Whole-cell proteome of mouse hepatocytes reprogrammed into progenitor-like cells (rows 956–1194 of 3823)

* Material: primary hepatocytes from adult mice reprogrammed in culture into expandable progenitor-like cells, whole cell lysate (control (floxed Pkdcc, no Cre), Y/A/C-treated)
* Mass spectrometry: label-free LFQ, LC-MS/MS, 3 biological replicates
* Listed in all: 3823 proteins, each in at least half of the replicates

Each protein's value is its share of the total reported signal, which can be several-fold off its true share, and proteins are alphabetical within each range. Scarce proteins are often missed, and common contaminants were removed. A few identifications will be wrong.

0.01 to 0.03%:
* Abat – 4-aminobutyrate aminotransferase, mitochondrial
* Actr1b – Beta-centractin
* Afdn – Afadin
* Afg2a/Katnal2 – ATPase family gene 2 protein homolog A
* Ahcyl1 – S-adenosylhomocysteine hydrolase-like protein 1
* Akr1c19 – Aldo-keto reductase family 1, member C19
* Aldh5a1 – Succinate-semialdehyde dehydrogenase, mitochondrial
* Alyref/Alyref2 – THO complex subunit 4
* Amdhd2 – N-acetylglucosamine-6-phosphate deacetylase
* Ank3 – Ankyrin-3
* Ap2m1 – AP-2 complex subunit mu
* Apeh – Acylamino-acid-releasing enzyme
* Apool – MICOS complex subunit Mic27
* Aprt – Adenine phosphoribosyltransferase
* Arhgap1 – Rho GTPase-activating protein 1
* Arhgef2 – Rho guanine nucleotide exchange factor 2
* Arpc5 – Actin-related protein 2/3 complex subunit 5
* Atl3 – Atlastin-3
* Atp5f1e – ATP synthase F(1) complex subunit epsilon, mitochondrial
* Atp5if1 – ATPase inhibitor, mitochondrial
* Atp6v1c1 – V-type proton ATPase subunit C 1
* Atp6v1g1 – V-type proton ATPase subunit G 1
* Atp6v1h – V-type proton ATPase subunit H
* Atxn10 – Ataxin-10
* Basp1 – Brain acid soluble protein 1
* Bax – Apoptosis regulator BAX
* Bckdha – 2-oxoisovalerate dehydrogenase subunit alpha, mitochondrial
* Bicc1 – Protein bicaudal C homolog 1
* Bicd2 – Protein bicaudal D homolog 2
* Blmh – Bleomycin hydrolase
* Cacybp – Calcyclin-binding protein
* Cad – Multifunctional protein CAD
* Capns1 – Calpain small subunit 1
* Caprin1 – Caprin-1
* Casp6 – Caspase-6
* Cbr3 – Carbonyl reductase [NADPH] 3
* Cbr4 – 3-oxoacyl-[acyl-carrier-protein] reductase
* Ccdc22 – Coiled-coil domain-containing protein 22
* Cgn – Cingulin
* Chmp4b – Charged multivesicular body protein 4b
* Ckap4 – Cytoskeleton-associated protein 4
* Clpp – ATP-dependent Clp protease proteolytic subunit, mitochondrial
* Cops2 – COP9 signalosome complex subunit 2
* Cops4 – COP9 signalosome complex subunit 4
* Cox5b – Cytochrome c oxidase subunit 5B, mitochondrial
* Cox6b1 – Cytochrome c oxidase subunit 6B1
* Cpn1 – Carboxypeptidase N catalytic chain
* Crip2 – Cysteine-rich protein 2
* Crk – Adapter molecule crk
* Cth – Cystathionine gamma-lyase
* Ctsc – Dipeptidyl peptidase 1
* Cul1 – Cullin-1
* Cyb5b – Cytochrome b5 type B
* Cyfip1 – Cytoplasmic FMR1-interacting protein 1
* Cyp1b1 – Cytochrome P450 1B1
* Dag1 – Dystroglycan 1
* Dbnl – Drebrin-like protein
* Ddx6 – Probable ATP-dependent RNA helicase DDX6
* Dek – Protein DEK
* Dhrs4 – Dehydrogenase/reductase SDR family member 4
* Dnaja1 – DnaJ homolog subfamily A member 1
* Dnajb11 – DnaJ homolog subfamily B member 11
* Dnajc10 – DnaJ homolog subfamily C member 10
* Dynlrb1 – Dynein light chain roadblock-type 1
* Eea1 – Early endosome antigen 1
* Eif3d – Eukaryotic translation initiation factor 3 subunit D
* Eif4e – Eukaryotic translation initiation factor 4E
* Eif4g2 – Eukaryotic translation initiation factor 4 gamma 2
* Eif4h – Eukaryotic translation initiation factor 4H
* Eif5 – Eukaryotic translation initiation factor 5
* Eif5b – Eukaryotic translation initiation factor 5B
* Elob – Elongin-B
* Eloc – Elongin-C
* Eml2 – Echinoderm microtubule-associated protein-like 2
* Entpd2 – Ectonucleoside triphosphate diphosphohydrolase 2
* Epb41l2 – Band 4.1-like protein 2
* Eps8l2 – Epidermal growth factor receptor kinase substrate 8-like protein 2
* Esyt1 – Extended synaptotagmin-1
* Etf1 – Eukaryotic peptide chain release factor subunit 1
* Faf2 – FAS-associated factor 2
* Fah – Fumarylacetoacetase
* Fam162a – Protein FAM162A
* Fblim1 – Filamin-binding LIM protein 1
* Fdxr – NADPH:adrenodoxin oxidoreductase, mitochondrial
* Fermt2 – Fermitin family homolog 2
* Fhl1 – Four and a half LIM domains protein 1
* Fhl3 – Four and a half LIM domains protein 3
* Fkbp2 – Peptidyl-prolyl cis-trans isomerase FKBP2
* Fubp1 – Far upstream element-binding protein 1
* Fxr1 – RNA-binding protein FXR1
* Galk2 – N-acetylgalactosamine kinase
* Gart – Trifunctional purine biosynthetic protein adenosine-3
* Gcdh – Glutaryl-CoA dehydrogenase, mitochondrial
* Get3 – ATPase GET3
* Gfus – GDP-L-fucose synthase
* Gls – Glutaminase kidney isoform, mitochondrial
* Glyat – Glycine N-acyltransferase
* Gstm5 – Glutathione S-transferase Mu 5
* Hacd3 – Very-long-chain (3R)-3-hydroxyacyl-CoA dehydratase 3
* Hars2 – Histidine--tRNA ligase, mitochondrial
* Hdac2 – Histone deacetylase 2
* Hgs – Hepatocyte growth factor-regulated tyrosine kinase substrate
* Hint2 – Adenosine 5'-monophosphoramidase HINT2
* Hnrnpll – Heterogeneous nuclear ribonucleoprotein L-like
* Hprt1 – Hypoxanthine-guanine phosphoribosyltransferase
* Hspa2 – Heat shock-related 70 kDa protein 2
* Hspa4l – Heat shock 70 kDa protein 4L
* Hsph1 – Heat shock protein 105 kDa
* Huwe1 – E3 ubiquitin-protein ligase HUWE1
* Iah1 – Isoamyl acetate-hydrolyzing esterase 1 homolog
* Ilf2 – Interleukin enhancer-binding factor 2
* Impdh2 – Inosine-5'-monophosphate dehydrogenase 2
* Inmt – Indolethylamine N-methyltransferase
* Ipo7 – Importin-7
* Irgm1 – Immunity-related GTPase family M protein 1
* Isoc2a – Isochorismatase domain-containing protein 2A
* Itga3 – Integrin alpha-3
* Itpa – Inosine triphosphate pyrophosphatase
* Kgd4 – Alpha-ketoglutarate dehydrogenase component 4
* Ktn1 – Kinectin
* Kyat3 – Kynurenine--oxoglutarate transaminase 3
* L3hypdh – Trans-L-3-hydroxyproline dehydratase
* Lgals3bp – Galectin-3-binding protein
* Lman1 – Protein ERGIC-53
* Lman2 – Vesicular integral-membrane protein VIP36
* Lrpap1 – Alpha-2-macroglobulin receptor-associated protein
* Luc7l2 – Putative RNA-binding protein Luc7-like 2
* Lypla2 – Acyl-protein thioesterase 2
* Manf – Mesencephalic astrocyte-derived neurotrophic factor
* Mapk1 – Mitogen-activated protein kinase 1
* Mat2a – S-adenosylmethionine synthase isoform type-2
* Memo1 – Protein MEMO1
* Mpc2 – Mitochondrial pyruvate carrier 2
* Mtarc2 – Mitochondrial amidoxime reducing component 2
* Mtatp6 – ATP synthase F(0) complex subunit a
* Mtatp8 – ATP synthase F(0) complex subunit 8
* Mtrex – Exosome RNA helicase MTR4
* Mydgf – Myeloid-derived growth factor
* Myl12b/Myl9 – Myosin regulatory light chain 12B
* Myo6 – Unconventional myosin-VI
* Naa15 – N-alpha-acetyltransferase 15, NatA auxiliary subunit
* Nagk – N-acetyl-D-glucosamine kinase
* Ndufa4 – Cytochrome c oxidase subunit NDUFA4
* Ndufc2 – NADH dehydrogenase [ubiquinone] 1 subunit C2
* Ndufs2 – NADH dehydrogenase [ubiquinone] iron-sulfur protein 2, mitochondrial
* Ndufs3 – NADH dehydrogenase [ubiquinone] iron-sulfur protein 3, mitochondrial
* Ndufv1 – NADH dehydrogenase [ubiquinone] flavoprotein 1, mitochondrial
* Nif3l1 – NIF3-like protein 1
* Nln – Neurolysin, mitochondrial
* Nlrx1 – NLR family member X1
* Nomo1 – BOS complex subunit NOMO1
* Npc1 – NPC intracellular cholesterol transporter 1
* Nsdhl – Sterol-4-alpha-carboxylate 3-dehydrogenase, decarboxylating
* Nsf – Vesicle-fusing ATPase
* Nucb2 – Nucleobindin-2
* Nup85 – Nuclear pore complex protein Nup85
* Nup93 – Nuclear pore complex protein Nup93
* Ogt – UDP-N-acetylglucosamine--peptide N-acetylglucosaminyltransferase 110 kDa subunit
* Osbpl1a – Oxysterol-binding protein-related protein 1
* Pafah1b2 – Platelet-activating factor acetylhydrolase IB subunit alpha2
* Pah – Phenylalanine-4-hydroxylase
* Pak2 – Serine/threonine-protein kinase PAK 2
* Palld – Palladin
* Pawr – PRKC apoptosis WT1 regulator protein
* Pcmt1 – Protein-L-isoaspartate(D-aspartate) O-methyltransferase
* Pfkp – ATP-dependent 6-phosphofructokinase, platelet type
* Phpt1 – 14 kDa phosphohistidine phosphatase
* Pitpna – Phosphatidylinositol transfer protein alpha isoform
* Plaa – Phospholipase A-2-activating protein
* Plpbp – Pyridoxal phosphate homeostasis protein
* Pmpca – Mitochondrial-processing peptidase subunit alpha
* Ppp1cb – Serine/threonine-protein phosphatase PP1-beta catalytic subunit
* Ppp1r7 – Protein phosphatase 1 regulatory subunit 7
* Psmb4 – Proteasome subunit beta type-4
* Psmd14 – 26S proteasome non-ATPase regulatory subunit 14
* Psmd4 – 26S proteasome non-ATPase regulatory subunit 4
* Psmd8 – 26S proteasome non-ATPase regulatory subunit 8
* Ptpn23 – Tyrosine-protein phosphatase non-receptor type 23
* Puf60 – Poly(U)-binding-splicing factor PUF60
* Qprt – Nicotinate-nucleotide pyrophosphorylase [carboxylating]
* Rab10 – Ras-related protein Rab-10
* Rab14 – Ras-related protein Rab-14
* Rab2a – Ras-related protein Rab-2A
* Rab5c – Ras-related protein Rab-5C
* Ralb – Ras-related protein Ral-B
* Ranbp2 – E3 SUMO-protein ligase RanBP2
* Rap1b – Ras-related protein Rap-1b
* Renbp – N-acylglucosamine 2-epimerase
* Rnpep – Aminopeptidase B
* Rock2 – Rho-associated protein kinase 2
* Rpl13a – Large ribosomal subunit protein uL13
* Rpl35a – Large ribosomal subunit protein eL33
* Rpl36 – Large ribosomal subunit protein eL36
* Rpl38 – Large ribosomal subunit protein eL38
* Rps21 – Small ribosomal subunit protein eS21
* Rps6ka3 – Ribosomal protein S6 kinase alpha-3
* RTRAF – RNA transcription, translation and transport factor protein
* Sae1 – SUMO-activating enzyme subunit 1
* Samm50 – Sorting and assembly machinery component 50 homolog
* Sarnp – SAP domain-containing ribonucleoprotein
* Sdhc – Succinate dehydrogenase cytochrome b560 subunit, mitochondrial
* Sec23b – Protein transport protein Sec23B
* Sec24c – SEC24 homolog C, COPII coat complex component
* Sec61a1/Sec61a2 – Protein transport protein Sec61 subunit alpha isoform 1
* Septin4 – Septin-4
* Serpinb9 – Leukocyte elastase inhibitor
* Sf1 – Splicing factor 1
* Sf3a3 – Splicing factor 3A subunit 3
* Sgsh – Heparan N-sulfatase
* Sgta – Small glutamine-rich tetratricopeptide repeat-containing protein alpha
* Slc25a13 – Electrogenic aspartate/glutamate antiporter SLC25A13, mitochondrial
* Slirp – SRA stem-loop-interacting RNA-binding protein, mitochondrial
* Smarcc2 – SWI/SNF complex subunit SMARCC2
* Snrpd2 – Small nuclear ribonucleoprotein Sm D2
* Snrpd3 – Small nuclear ribonucleoprotein Sm D3
* Snx6 – Sorting nexin-6
* Spp1 – Osteopontin
* Srm – Spermidine synthase
* Ssr1 – Translocon-associated protein subunit alpha
* Stmn1 – Stathmin
* Stom – Stomatin
* Sugt1 – Protein SGT1 homolog
* Sumo2 – Small ubiquitin-related modifier 2
* Tbca – Tubulin-specific chaperone A
* Tfam – Transcription factor A, mitochondrial
* Timm44 – Mitochondrial import inner membrane translocase subunit TIM44
* Tomm22 – Mitochondrial import receptor subunit TOM22 homolog
* Txndc12 – Thioredoxin domain-containing protein 12
* Txndc17 – Thioredoxin domain-containing protein 17
* U2af1/U2af1l4 – Splicing factor U2AF 35 kDa subunit
* Uba6 – Ubiquitin-like modifier-activating enzyme 6
* Ubap2l – Ubiquitin-associated protein 2-like
* Ubr4 – E3 ubiquitin-protein ligase UBR4
* Uchl3/Uchl4 – Ubiquitin carboxyl-terminal hydrolase isozyme L3
* Umps – Uridine 5'-monophosphate synthase
* Usp14 – Ubiquitin carboxyl-terminal hydrolase 14
* Vasp – Vasodilator-stimulated phosphoprotein
* Vps35l – VPS35 endosomal protein-sorting factor-like
* Xylb – Xylulose kinase